# Chlorocebus sabaeus MAPRE1 (Microtubule associated protein RP/EB family member 1)

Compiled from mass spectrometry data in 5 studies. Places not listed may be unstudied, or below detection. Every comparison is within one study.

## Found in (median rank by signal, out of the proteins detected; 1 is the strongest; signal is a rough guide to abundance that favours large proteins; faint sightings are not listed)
  COS-7 cells | rank 840 of 7900 (1 study)
  Vero E6 cells (Chlorocebus sabaeus with Severe acute respiratory syndrome coronavirus 2) | rank 770 of 4300 (4 studies, 630 to 960)
  Vero E6 cells | rank 930 of 5100 (2 studies, 790 to 1100)